# Protein YIPF (YIPF5) in Canis lupus

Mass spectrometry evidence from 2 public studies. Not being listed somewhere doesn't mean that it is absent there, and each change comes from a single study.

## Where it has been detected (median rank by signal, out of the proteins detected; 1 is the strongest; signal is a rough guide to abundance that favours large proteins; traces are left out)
* endothelial colony-forming cells: no. 2500 of 7200 (1 study)

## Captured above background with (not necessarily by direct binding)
* anti-GFP pull-downs from MDCK-C7 cells expressing tagged human claudins or GFP; claudin 15 pull-down vs GFP alone: 4.2-fold (n=4)
* anti-GFP pull-downs from MDCK-C7 cells expressing tagged human claudins or GFP; claudin 18.1 pull-down vs GFP alone: 2.8-fold (n=4)
* anti-GFP pull-downs from MDCK-C7 cells expressing tagged human claudins or GFP; claudin 18.2 pull-down vs GFP alone: 4-fold (n=4)